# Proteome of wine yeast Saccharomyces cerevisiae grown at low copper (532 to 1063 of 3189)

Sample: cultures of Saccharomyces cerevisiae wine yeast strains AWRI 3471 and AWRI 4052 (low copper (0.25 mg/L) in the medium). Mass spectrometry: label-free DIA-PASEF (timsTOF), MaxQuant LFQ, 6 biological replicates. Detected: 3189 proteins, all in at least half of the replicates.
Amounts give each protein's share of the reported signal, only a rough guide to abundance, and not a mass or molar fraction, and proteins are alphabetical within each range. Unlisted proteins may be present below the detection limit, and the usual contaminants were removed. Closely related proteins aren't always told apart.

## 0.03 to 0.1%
- ARB1 (ABC transporter ATP-binding protein ARB1)
- ARD1 (N-terminal acetyltransferase A complex catalytic subunit ARD1)
- COX4 (Cytochrome c oxidase subunit 4, mitochondrial)
- FRS2 (Phenylalanine--tRNA ligase alpha subunit)
- GIS2 (Zinc finger protein GIS2)
- GLO1 (Glyoxalase I)
- GPH1 (Glycogen phosphorylase)
- MAK5 (ATP-dependent RNA helicase MAK5)
- NOP1 (rRNA 2'-O-methyltransferase fibrillarin)
- NOP58 (Nucleolar protein 58)
- OST2 (Dolichyl-diphosphooligosaccharide--protein glycosyltransferase subunit OST2)
- PPT1 (Serine/threonine-protein phosphatase T)
- PRE7 (Proteasome subunit beta type-6)
- PRO2 (Gamma-glutamyl phosphate reductase)
- RPT5 (26S proteasome regulatory subunit 6A)
- RSP5 (E3 ubiquitin-protein ligase RSP5)
- SEC17 (Alpha-soluble NSF attachment protein)
- SEC21 (Coatomer subunit gamma)
- SFA1 (S-(hydroxymethyl)glutathione dehydrogenase)
- SKP1 (Suppressor of kinetochore protein 1)
- SRV2 (Adenylyl cyclase-associated protein)
- SSO1 (Protein SSO1)
- TCP1 (T-complex protein 1 subunit alpha)
- TFG1 (Transcription initiation factor IIF subunit alpha)
- TFS1 (Carboxypeptidase Y inhibitor)
- THO1 (Protein THO1)
- TIM10 (Mitochondrial import inner membrane translocase subunit TIM10)
- UBC4/UBC5 (Ubiquitin-conjugating enzyme E2 4)
- UBP6 (Ubiquitin carboxyl-terminal hydrolase 6)
- UGA2 (Succinate-semialdehyde dehydrogenase [NADP(+)])
- YOR020W-A (Uncharacterized protein YOR020W-A)

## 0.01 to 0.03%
- AAC3 (ADP,ATP carrier protein 3)
- ACC1 (Acetyl-CoA carboxylase)
- ACL4 (Assembly chaperone of RPL4)
- ACO2 (Homocitrate dehydratase, mitochondrial)
- ADE16 (Bifunctional purine biosynthesis protein ADE16)
- ADH2 (Alcohol dehydrogenase 2)
- ADH5 (Alcohol dehydrogenase 5)
- ADH6 (NADP-dependent alcohol dehydrogenase 6)
- ADY4 (Accumulates dyads protein 4)
- AIM17 (Probable oxidoreductase AIM17)
- AIM2 (Protein AIM2)
- AIM9 (Altered inheritance of mitochondria protein 9, mitochondrial)
- ALA1 (Alanine--tRNA ligase, mitochondrial)
- ALD3 (Aldehyde dehydrogenase [NAD(P)+] 2)
- ALD5 (Aldehyde dehydrogenase 5, mitochondrial)
- ALT1 (Alanine aminotransferase, mitochondrial)
- AMS1 (Alpha-mannosidase)
- APE2 (Aminopeptidase 2, mitochondrial)
- ARC19 (Actin-related protein 2/3 complex subunit 4)
- ARC40 (Actin-related protein 2/3 complex subunit 1)
- ARE2 (Sterol O-acyltransferase 2)
- ARG4 (Argininosuccinate lyase)
- ARG7 (Arginine biosynthesis bifunctional protein ArgJ, mitochondrial)
- ARP2 (Actin-related protein 2)
- ARP4 (Actin-related protein 4)
- ARX1 (Probable metalloprotease ARX1)
- ASK10 (Activator of SKN7 protein 10)
- ASM4 (Nucleoporin ASM4)
- ASN2 (Asparagine synthetase [glutamine-hydrolyzing] 2)
- ATF1 (Alcohol O-acetyltransferase 1)
- ATG42 (Vacuolar serine-type carboxypeptidase ATG42)
- ATP11 (Protein ATP11, mitochondrial)
- ATP17 (ATP synthase subunit f, mitochondrial)
- ATP18 (ATP synthase subunit J, mitochondrial)
- ATP3 (ATP synthase subunit gamma, mitochondrial)
- ATP4 (ATP synthase subunit 4, mitochondrial)
- AVL9 (Late secretory pathway protein AVL9)
- BBC1 (Myosin tail region-interacting protein MTI1)
- BDH1 ((R,R)-butanediol dehydrogenase)
- BFR2 (Protein BFR2)
- BMH2 (Protein BMH2)
- BNA1 (3-hydroxyanthranilate 3,4-dioxygenase)
- BNA5 (Kynureninase)
- BRE5 (UBP3-associated protein BRE5)
- BRN1 (Condensin complex subunit 2)
- CAF20 (Cap-associated protein CAF20)
- CAJ1 (Protein CAJ1)
- CAM1 (Elongation factor 1-gamma 1)
- CAP1 (F-actin-capping protein subunit alpha)
- CAP2 (F-actin-capping protein subunit beta)
- CAR1 (Arginase)
- CBF5 (H/ACA ribonucleoprotein complex subunit CBF5)
- CCS1 (Superoxide dismutase 1 copper chaperone)
- CCT3 (T-complex protein 1 subunit gamma)
- CCT6 (T-complex protein 1 subunit zeta)
- CCT7 (T-complex protein 1 subunit eta)
- CCT8 (T-complex protein 1 subunit theta)
- CDC31 (Cell division control protein 31)
- CDC4 (Cell division control protein 4)
- CDS1 (Phosphatidate cytidylyltransferase)
- CHC1 (Clathrin heavy chain)
- CIR1 (Probable electron transfer flavoprotein subunit beta)
- CIS3 (Cell wall mannoprotein CIS3)
- CKB1 (Casein kinase II subunit beta)
- CKI1 (Choline kinase)
- CKS1 (Cyclin-dependent kinases regulatory subunit)
- CLU1 (Clustered mitochondria protein 1)
- CMC1 (COX assembly mitochondrial protein)
- CMD1 (Calmodulin)
- CMK1 (Calcium/calmodulin-dependent protein kinase I)
- CNB1 (Calcineurin subunit B)
- COG8 (Conserved oligomeric Golgi complex subunit 8)
- COQ5 (2-methoxy-6-polyprenyl-1,4-benzoquinol methylase, mitochondrial)
- COR1 (Cytochrome b-c1 complex subunit 1, mitochondrial)
- COX16 (Cytochrome c oxidase assembly protein COX16, mitochondrial)
- COY1 (Protein CASP)
- CPA2 (Carbamoyl phosphate synthase arginine-specific large chain)
- CPD1 (2',3'-cyclic-nucleotide 3'-phosphodiesterase)
- CPR4 (Peptidyl-prolyl cis-trans isomerase CPR4)
- CRP1 (Cruciform DNA-recognizing protein 1)
- CSR1 (Phosphatidylinositol transfer protein CSR1)
- CSS1 (Secreted protein CSS1)
- CUB1 (Cu(2+) suppressing and bleomycin sensitive protein 1)
- CWP1 (Cell wall protein CWP1)
- CYC1 (Cytochrome c isoform 1)
- CYT1 (Cytochrome c1, heme protein, mitochondrial)
- DBP2 (ATP-dependent RNA helicase DBP2)
- DBP3 (ATP-dependent RNA helicase DBP3)
- DBP5 (ATP-dependent RNA helicase DBP5)
- DCS1 (m7GpppX diphosphatase)
- DDR48 (Stress protein DDR48)
- DHH1 (ATP-dependent RNA helicase DHH1)
- DJP1 (DnaJ-like protein 1)
- DLD1 (D-lactate dehydrogenase [cytochrome] 1, mitochondrial)
- DPH5 (Diphthine methyl ester synthase)
- DPM1 (Dolichol-phosphate mannosyltransferase)
- DSK2 (Ubiquitin domain-containing protein DSK2)
- DST1 (Transcription elongation factor S-II)
- DUT1 (Deoxyuridine 5'-triphosphate nucleotidohydrolase)
- DYS1 (Deoxyhypusine synthase)
- EDE1 (EH domain-containing and endocytosis protein 1)
- EHT1 (Medium-chain fatty acid ethyl ester synthase/esterase 2)
- EIS1 (Eisosome protein 1)
- EMP70 (Transmembrane 9 superfamily member 1)
- END3 (Actin cytoskeleton-regulatory complex protein END3)
- ENP2 (Ribosome biogenesis protein ENP2)
- ERG12 (Mevalonate kinase)
- ERG25 (C-4 methylsterol oxidase ERG25)
- ERG3 (Delta(7)-sterol 5(6)-desaturase ERG3)
- ERO1 (Endoplasmic oxidoreductin-1)
- ERP1 (Protein ERP1)
- ERV25 (Endoplasmic reticulum vesicle protein 25)
- ESC1 (Silent chromatin protein ESC1)
- ESF2 (Pre-rRNA-processing protein ESF2)
- ETT1 (Enhancer of translation termination 1)
- EUG1 (Protein disulfide-isomerase EUG1)
- FAA1 (Long-chain-fatty-acid--CoA ligase 1)
- FAA3 (Long-chain-fatty-acid--CoA ligase 3)
- FET3 (Iron transport multicopper oxidase FET3)
- FMS1 (Polyamine oxidase FMS1)
- FPR2 (Peptidyl-prolyl cis-trans isomerase FPR2)
- FPR4 (FK506-binding protein 4)
- FRS1 (Phenylalanine--tRNA ligase beta subunit)
- FUM1 (Fumarate hydratase, mitochondrial)
- FUN12 (Eukaryotic translation initiation factor 5B)
- FUN30 (ATP-dependent helicase FUN30)
- FUR1 (Uracil phosphoribosyltransferase)
- GAD1 (Glutamate decarboxylase)
- GAS3 (Probable 1,3-beta-glucanosyltransferase GAS3)
- GBP2 (Serine/arginine (SR)-type shuttling mRNA binding protein GBP2)
- GCN1 (eIF-2-alpha kinase activator GCN1)
- GCS1 (ADP-ribosylation factor GTPase-activating protein GCS1)
- GCV1 (Aminomethyltransferase, mitochondrial)
- GCY1 (Glycerol 2-dehydrogenase (NADP(+)))
- GDA1 (Guanosine-diphosphatase)
- GDE1 (Glycerophosphocholine phosphodiesterase GDE1)
- GDH2 (NAD-specific glutamate dehydrogenase)
- GET2 (Golgi to ER traffic protein 2)
- GET3 (ATPase GET3)
- GFA1 (Glutamine--fructose-6-phosphate aminotransferase [isomerizing])
- GGA2 (ADP-ribosylation factor-binding protein GGA2)
- GIM3 (Prefoldin subunit 4)
- GIM4 (Prefoldin subunit 2)
- GLC7 (Serine/threonine-protein phosphatase PP1-2)
- GLR1 (Glutathione reductase)
- GLY1 (Low specificity L-threonine aldolase)
- GOR1 (Glyoxylate reductase 1)
- GOS1 (Golgi SNAP receptor complex member 1)
- GPM2 (Phosphoglycerate mutase 2)
- GPT2 (Glycerol-3-phosphate O-acyltransferase 2)
- GRE2 (NADPH-dependent methylglyoxal reductase GRE2)
- GRE3 (NADPH-dependent aldose reductase GRE3)
- GRX1 (Glutaredoxin-1)
- GRX3 (Monothiol glutaredoxin-3)
- GRX4 (Monothiol glutaredoxin-4)
- GRX5 (Monothiol glutaredoxin-5, mitochondrial)
- GSF2 (Glucose-signaling factor 2)
- GSY1 (Glycogen [starch] synthase isoform 1)
- GUA1 (GMP synthase [glutamine-hydrolyzing])
- HAM1 (Inosine triphosphate pyrophosphatase)
- HDA2 (HDA1 complex subunit 2)
- HHO1 (Histone H1)
- HIS1 (ATP phosphoribosyltransferase)
- HIS3 (Imidazoleglycerol-phosphate dehydratase)
- HIS5 (Histidinol-phosphate aminotransferase)
- HIS7 (Imidazole glycerol phosphate synthase hisHF)
- HNT1 (Adenosine 5'-monophosphoramidase HNT1)
- HOG1 (Mitogen-activated protein kinase HOG1)
- HPT1 (Hypoxanthine-guanine phosphoribosyltransferase)
- HRB1 (Serine/arginine (SR)-type shuttling mRNA binding protein HRB1)
- HRK1 (Serine/threonine-protein kinase HRK1)
- HSP12 (12 kDa heat shock protein)
- HSP78 (Heat shock protein 78, mitochondrial)
- HSP82 (ATP-dependent molecular chaperone HSP82)
- HTL1 (High temperature lethal protein 1)
- HTS1 (Histidine--tRNA ligase, mitochondrial)
- HTZ1 (Histone H2A.Z)
- HXT1 (Low-affinity glucose transporter HXT1)
- HYR1 (Glutathione peroxidase-like peroxiredoxin HYR1)
- IDI1 (Isopentenyl-diphosphate delta-isomerase)
- IFH1 (Protein IFH1)
- IMP3 (U3 small nucleolar ribonucleoprotein protein IMP3)
- ISC1 (Inositol phosphosphingolipids phospholipase C)
- ISD11 (Protein ISD11)
- JLP2 (Protein JLP2)
- JSN1 (Protein JSN1)
- KAP123 (Importin subunit beta-4)
- KEL1 (Kelch repeat-containing protein 1)
- KES1 (Oxysterol-binding protein homolog 4)
- KGD1 (2-oxoglutarate dehydrogenase, mitochondrial)
- KGD2 (Dihydrolipoyllysine-residue succinyltransferase component of 2-oxoglutarate dehydrogenase complex, mitochondrial)
- KRE2 (Glycolipid 2-alpha-mannosyltransferase)
- LAP3 (Cysteine proteinase 1, mitochondrial)
- LAS17 (Proline-rich protein LAS17)
- LCB4 (Sphingoid long chain base kinase 4)
- LEA1 (U2 small nuclear ribonucleoprotein A')
- LEC1 (PX domain-containing protein LEC1)
- LEO1 (RNA polymerase-associated protein LEO1)
- LEU9 (2-isopropylmalate synthase 2, mitochondrial)
- LHP1 (La protein homolog)
- LHS1 (Heat shock protein 70 homolog LHS1)
- LSC2 (Succinate--CoA ligase [ADP-forming] subunit beta, mitochondrial)
- LSM12 (Protein LSM12)
- LSM4 (LSM complex subunit LSM4)
- LSM5 (LSM complex subunit LSM5)
- LSM6 (LSM complex subunit LSM6)
- LSO2 (Protein LSO2)
- LTP1 (Low molecular weight phosphotyrosine protein phosphatase)
- MAP1 (Methionine aminopeptidase 1)
- MCA1 (Metacaspase-1)
- MCX1 (ATP-dependent clpX-like chaperone, mitochondrial)
- MDJ1 (DnaJ homolog 1, mitochondrial)
- MDM20 (N-terminal acetyltransferase B complex subunit MDM20)
- MDM38 (Mitochondrial distribution and morphology protein 38)
- MDN1 (Midasin)
- MED6 (Mediator of RNA polymerase II transcription subunit 6)
- MES1 (Methionine--tRNA ligase, cytoplasmic)
- MET10 (Sulfite reductase [NADPH] flavoprotein component)
- MET13 (Methylenetetrahydrofolate reductase 2)
- MET16 (Phosphoadenosine phosphosulfate reductase)
- MHP1 (MAP-homologous protein 1)
- MIC19 (MICOS complex subunit MIC19)
- MIC60 (MICOS complex subunit MIC60)
- MMS2 (Ubiquitin-conjugating enzyme variant MMS2)
- MPD2 (Protein disulfide isomerase MPD2)
- MPM1 (Mitochondrial peculiar membrane protein 1)
- MRH1 (Protein MRH1)
- MRN1 (RNA-binding protein MRN1)
- MRP49 (Large ribosomal subunit protein mL61)
- MRPL13 (Large ribosomal subunit protein mL50)
- MRPL32 (Large ribosomal subunit protein bL32m)
- MRT4 (Ribosome assembly factor MRT4)
- MSC7 (Putative aldehyde dehydrogenase-like protein YHR039C)
- MSE1 (Glutamate--tRNA ligase, mitochondrial)
- MSN5 (Protein MSN5)
- MTD1 (Methylenetetrahydrofolate dehydrogenase [NAD(+)])
- MTF2 (Mitochondrial translation factor 2)
- MTR4 (ATP-dependent RNA helicase DOB1)
- MXR1 (Peptide methionine sulfoxide reductase)
- MYO1 (Myosin-1)
- NAB2 (Nuclear polyadenylated RNA-binding protein NAB2)
- NAB3 (Nuclear polyadenylated RNA-binding protein 3)
- NAT1 (N-terminal acetyltransferase A complex subunit NAT1)
- NAT5 (N-alpha-acetyltransferase NAT5)
- NCL1 (Multisite-specific tRNA:(cytosine-C(5))-methyltransferase)
- NET1 (Nucleolar protein NET1)
- NEW1 ([NU+] prion formation protein 1)
- NHP2 (H/ACA ribonucleoprotein complex subunit NHP2)
- NOP10 (H/ACA ribonucleoprotein complex subunit NOP10)
- NOP7 (Pescadillo homolog)
- NOT5 (General negative regulator of transcription subunit 5)
- NPT1 (Nicotinate phosphoribosyltransferase)
- NRD1 (Protein NRD1)
- NSI1 (RNA polymerase I termination factor)
- NUG1 (Nuclear GTP-binding protein NUG1)
- NUM1 (Nuclear migration protein NUM1)
- NUP159 (Nucleoporin NUP159)
- NUP2 (Nucleoporin NUP2)
- NUP60 (Nucleoporin NUP60)
- NVJ2 (Nucleus-vacuole junction protein 2)
- OSH6 (Oxysterol-binding protein homolog 6)
- OSH7 (Oxysterol-binding protein homolog 7)
- PAC10 (Prefoldin subunit 3)
- PAM18 (Mitochondrial import inner membrane translocase subunit TIM14)
- PBI2 (Protease B inhibitor 2)
- PBP4 (Protein PBP4)
- PCM1 (Phosphoacetylglucosamine mutase)
- PCS60 (Oxalate--CoA ligase)
- PDX1 (Pyruvate dehydrogenase complex protein X component, mitochondrial)
- PET18 (Protein PET18)
- PET9 (ADP,ATP carrier protein 2)
- PFD1 (Prefoldin subunit 1)
- PGA2 (Processing of GAS1 and ALP protein 2)
- PGA3 (Plasma membrane-associated coenzyme Q6 reductase PGA3)
- PHB1 (Prohibitin-1)
- PHB2 (Prohibitin-2)
- PHO88 (SRP-independent targeting protein 3)
- PIM1 (Lon protease homolog, mitochondrial)
- PIN3 ([PSI+] inducibility protein 3)
- PMT1 (Dolichyl-phosphate-mannose--protein mannosyltransferase 1)
- PMT2 (Dolichyl-phosphate-mannose--protein mannosyltransferase 2)
- PNP1 (Purine nucleoside phosphorylase)
- POB3 (FACT complex subunit POB3)
- POL30 (Proliferating cell nuclear antigen)
- PPH21 (Serine/threonine-protein phosphatase PP2A-1 catalytic subunit)
- PRC1 (Carboxypeptidase Y)
- PRE10 (Probable proteasome subunit alpha type-7)
- PRE5 (Proteasome subunit alpha type-6)
- PRE6 (Proteasome subunit alpha type-4)
- PRE8 (Proteasome subunit alpha type-2)
- PRE9 (Proteasome subunit alpha type-3)
- PRO3 (Pyrroline-5-carboxylate reductase)
- PRP43 (Pre-mRNA-splicing factor ATP-dependent RNA helicase PRP43)
- PRP45 (Pre-mRNA-processing protein 45)
- PRS1 (Ribose-phosphate pyrophosphokinase 1)
- PRT1 (Eukaryotic translation initiation factor 3 subunit B)
- PSG1 (PMA1 stabilization in the Golgi protein 1)
- PSK1 (Serine/threonine-protein kinase PSK1)
- PTC2 (Protein phosphatase 2C homolog 2)
- PTK2 (Serine/threonine-protein kinase PTK2/STK2)
- PUP2 (Proteasome subunit alpha type-5)
- PUS1 (tRNA pseudouridine synthase 1)
- PWP1 (Periodic tryptophan protein 1)
- PYP1 (Polyol phosphate phosphatase PYP1)
- QCR2 (Cytochrome b-c1 complex subunit 2, mitochondrial)
- QRI1 (UDP-N-acetylglucosamine pyrophosphorylase)
- RAD6 (Ubiquitin-conjugating enzyme E2 2)
- RAF1 (Trans-acting factor D)
- RAP1 (DNA-binding protein RAP1)
- RAS2 (Ras-like protein 2)
- RBL2 (Tubulin-specific chaperone A)
- RDI1 (Rho GDP-dissociation inhibitor)
- REX2 (Oligoribonuclease, mitochondrial)
- RFA3 (Replication factor A protein 3)
- RFC1 (Replication factor C subunit 1)
- RFS1 (Protein RFS1)
- RIB5 (Riboflavin synthase)
- RKI1 (Ribose-5-phosphate isomerase)
- RNA1 (Ran GTPase-activating protein 1)
- RNA15 (mRNA 3'-end-processing protein RNA15)
- RNR1 (Ribonucleoside-diphosphate reductase large chain 1)
- RPA12 (DNA-directed RNA polymerase I subunit RPA12)
- RPB10 (DNA-directed RNA polymerases I, II, and III subunit RPABC5)
- RPB4 (DNA-directed RNA polymerase II subunit RPB4)
- RPB5 (DNA-directed RNA polymerases I, II, and III subunit RPABC1)
- RPB9 (DNA-directed RNA polymerase II subunit RPB9)
- RPC10 (DNA-directed RNA polymerases I, II, and III subunit RPABC4)
- RPC40 (DNA-directed RNA polymerases I and III subunit RPAC1)
- RPE1 (Ribulose-phosphate 3-epimerase)
- RPL33B (Large ribosomal subunit protein eL33B)
- RPL37A (Large ribosomal subunit protein eL37A)
- RPL8A (Large ribosomal subunit protein eL8A)
- RPN1 (26S proteasome regulatory subunit RPN1)
- RPN11 (Ubiquitin carboxyl-terminal hydrolase RPN11)
- RPN13 (26S proteasome regulatory subunit RPN13)
- RPN2 (26S proteasome regulatory subunit RPN2)
- RPN5 (26S proteasome regulatory subunit RPN5)
- RPN9 (26S proteasome regulatory subunit RPN9)
- RPO21 (DNA-directed RNA polymerase II subunit RPB1)
- RPT1 (26S proteasome regulatory subunit 7 homolog)
- RPT2 (26S proteasome regulatory subunit 4 homolog)
- RPT3 (26S proteasome regulatory subunit 6B homolog)
- RRP1 (Ribosomal RNA-processing protein 1)
- RRP5 (rRNA biogenesis protein RRP5)
- RSA3 (Ribosome assembly protein 3)
- RSC1 (Chromatin structure-remodeling complex subunit RSC1)
- RSC8 (Chromatin structure-remodeling complex protein RSC8)
- RSM19 (Small ribosomal subunit protein uS19m)
- RSM7 (Small ribosomal subunit protein uS7m)
- RTT102 (Regulator of Ty1 transposition protein 102)
- RTT103 (Regulator of Ty1 transposition protein 103)
- RUP1 (UBA domain-containing protein RUP1)
- RVS167 (Reduced viability upon starvation protein 167)
- SAC1 (Phosphatidylinositol-3-phosphatase SAC1)
- SAG1 (Alpha-agglutinin)
- SAR1 (Small COPII coat GTPase SAR1)
- SBA1 (Co-chaperone protein SBA1)
- SCD6 (Protein SCD6)
- SCL1 (Proteasome subunit alpha type-1)
- SCS7 (Ceramide very long chain fatty acid hydroxylase SCS7)
- SDH1 (Succinate dehydrogenase [ubiquinone] flavoprotein subunit, mitochondrial)
- SDS22 (Protein phosphatase 1 regulatory subunit SDS22)
- SDS24 (Protein SDS24)
- SEC13 (Protein transport protein SEC13)
- SEC14 (SEC14 cytosolic factor)
- SEC23 (Protein transport protein SEC23)
- SEC26 (Coatomer subunit beta)
- SEC27 (Coatomer subunit beta')
- SEC63 (Protein translocation protein SEC63)
- SEC65 (Signal recognition particle subunit SEC65)
- SED5 (Integral membrane protein SED5)
- SEG1 (Eisosome protein SEG1)
- SEY1 (Protein SEY1)
- SGD1 (Suppressor of glycerol defect protein 1)
- SGF29 (SAGA complex subunit SGF29)
- SHB17 (Sedoheptulose 1,7-bisphosphatase)
- SHE10 (Outer spore wall assembly protein SHE10)
- SLA1 (Actin cytoskeleton-regulatory complex protein SLA1)
- SLA2 (Protein SLA2)
- SLC1 (1-acyl-sn-glycerol-3-phosphate acyltransferase)
- SNL1 (HSP70 co-chaperone SNL1)
- SNX4 (Sorting nexin-4)
- SNZ2/SNZ3 (Probable pyridoxal 5'-phosphate synthase subunit SNZ2)
- SOD2 (Superoxide dismutase [Mn], mitochondrial)
- SOK2 (Protein SOK2)
- SOL3 (6-phosphogluconolactonase 3)
- SPF1 (Endoplasmic reticulum transmembrane helix translocase)
- SPT6 (Transcription elongation factor SPT6)
- SQS1 (Protein SQS1)
- SRP1 (Importin subunit alpha)
- SRP14 (Signal recognition particle subunit SRP14)
- SSA4 (Heat shock protein SSA4)
- SSB2 (Ribosome-associated molecular chaperone SSB2)
- SSE2 (Heat shock protein homolog SSE2)
- SSL2 (General transcription and DNA repair factor IIH helicase/translocase subunit XPB/SSL2)
- SSN3 (Meiotic mRNA stability protein kinase SSN3)
- SSP120 (Protein SSP120)
- STE24 (CAAX prenyl protease 1)
- STE4 (Guanine nucleotide-binding protein subunit beta)
- STO1 (Nuclear cap-binding protein complex subunit 1)
- STV1 (V-type proton ATPase subunit a, Golgi isoform)
- SUI2 (Eukaryotic translation initiation factor 2 subunit alpha)
- SUI3 (Eukaryotic translation initiation factor 2 subunit beta)
- SUP45 (Eukaryotic peptide chain release factor subunit 1)
- SVF1 (Ceramide-binding protein SVF1)
- SWR1 (Helicase SWR1)
- SYP1 (Suppressor of yeast profilin deletion)
- TCB3 (Tricalbin-3)
- THI6 (Thiamine biosynthetic bifunctional enzyme)
- THR1 (Homoserine kinase)
- TIF11 (Eukaryotic translation initiation factor 1A)
- TIF4631 (Eukaryotic initiation factor 4F subunit p150)
- TIM13 (Mitochondrial import inner membrane translocase subunit TIM13)
- TIM54 (Mitochondrial import inner membrane translocase subunit TIM54)
- TIM8 (Mitochondrial import inner membrane translocase subunit TIM8)
- TMA20 (Translation machinery-associated protein 20)
- TOM1 (E3 ubiquitin-protein ligase TOM1)
- TOM20 (Mitochondrial import receptor subunit TOM20)
- TOM40 (Mitochondrial import receptor subunit TOM40)
- TPA1 (Prolyl 3,4-dihydroxylase TPA1)
- TPD3 (Protein phosphatase PP2A regulatory subunit A)
- TPM2 (Tropomyosin-2)
- TPS2 (Trehalose-phosphatase)
- TRM112 (Multifunctional methyltransferase subunit TRM112)
- TRX2 (Thioredoxin-2)
- TUB1 (Tubulin alpha-1 chain)
- TUB3 (Tubulin alpha-3 chain)
- TUF1 (Elongation factor Tu, mitochondrial)
- TUM1 (Thiosulfate sulfurtransferase TUM1)
- TUP1 (General transcriptional corepressor TUP1)
- TWF1 (Twinfilin-1)
- UBC13 (Ubiquitin-conjugating enzyme E2 13)
- UBP14 (Ubiquitin carboxyl-terminal hydrolase 14)
- UBP15 (Ubiquitin carboxyl-terminal hydrolase 15)
- UFD1 (Ubiquitin fusion degradation protein 1)
- URA1 (Dihydroorotate dehydrogenase (fumarate))
- URA3 (Orotidine 5'-phosphate decarboxylase)
- URA4 (Dihydroorotase)
- URA6 (Uridylate kinase)
- URA7 (CTP synthase 1)
- UTH1 (Probable secreted beta-glucosidase UTH1)
- UTP20 (U3 small nucleolar RNA-associated protein 20)
- UTR2 (Congo red hypersensitive protein 2)
- VMA3 (V-type proton ATPase subunit c)
- VMA6 (V-type proton ATPase subunit d)
- VMA8 (V-type proton ATPase subunit D)
- VPS1 (Vacuolar protein sorting-associated protein 1)
- VPS21 (Vacuolar protein sorting-associated protein 21)
- VPS5 (Vacuolar protein sorting-associated protein 5)
- VPS54 (Vacuolar protein sorting-associated protein 54)
- VPS74 (Vacuolar protein sorting-associated protein 74)
- VTC2 (Vacuolar transporter chaperone complex subunit 2)
- VTI1 (t-SNARE VTI1)
- WBP1 (Dolichyl-diphosphooligosaccharide--protein glycosyltransferase subunit WBP1)
- YAR1 (Ankyrin repeat-containing protein YAR1)
- YBL036C (Pyridoxal phosphate homeostasis protein)
- YBR096W (Probable thioesterase YBR096W)
- YCP4 (Flavoprotein-like protein YCP4)
- YCR051W (Ankyrin repeat-containing protein YCR051W)
- YDJ1 (Mitochondrial protein import protein MAS5)
- YDL086W (Putative carboxymethylenebutenolidase)
- YDL124W (NADPH-dependent alpha-keto amide reductase)
- YDR341C (Arginine--tRNA ligase, cytoplasmic)
- YER156C (MYG1 protein YER156C)
- YET3 (Endoplasmic reticulum transmembrane protein 3)
- YGL242C (Ankyrin repeat-containing protein YGL242C)
- YGR054W (Eukaryotic translation initiation factor 2A)
- YGR130C (Uncharacterized protein YGR130C)
- YHM2 (Citrate/oxoglutarate carrier protein)
- YHR045W (Putative uncharacterized protein YHR045W)
- YHR097C (Uncharacterized protein YHR097C)
- YHR138C (Uncharacterized protein YHR138C)
- YIM1 (Protein YIM1)
- YIR035C (Uncharacterized oxidoreductase YIR035C)
- YJR096W (Uncharacterized oxidoreductase YJR096W)
- YLR179C (Uncharacterized protein YLR179C)
- YLR257W (Uncharacterized protein YLR257W)
- YLR413W (Cell membrane protein YLR413W)
- YME1 (Mitochondrial inner membrane i-AAA protease supercomplex subunit YME1)
- YMR027W (Damage-control phosphatase YMR027W)
- YMR090W (UPF0659 protein YMR090W)
- YMR099C (Glucose-6-phosphate 1-epimerase)
- YMR178W (Uncharacterized protein YMR178W)
- YMR226C (NADP-dependent 3-hydroxy acid dehydrogenase)
- YMR295C (Uncharacterized protein YMR295C)
- YNK1 (Nucleoside diphosphate kinase)
- YNL247W (Cysteine--tRNA ligase)
- YNR034W-A (Uncharacterized protein YNR034W-A)
- YOL014W (Putative uncharacterized protein YOL014W)
- YOL098C (Uncharacterized protein YOL098C)
- YPL225W (Protein PBDC1 homolog)
- YPR127W (Putative pyridoxal reductase)
- YPR148C (Uncharacterized protein YPR148C)
- YPT1 (GTP-binding protein YPT1)
- YPT32 (GTP-binding protein YPT32/YPT11)
- YRA2 (RNA annealing protein YRA2)
- YRB1 (Ran-specific GTPase-activating protein 1)
- YSA1 (ADP-ribose pyrophosphatase)
- ZEO1 (Protein ZEO1)
- ZPR1 (Zinc finger chaperone ZPR1)
- ZWF1 (Glucose-6-phosphate 1-dehydrogenase)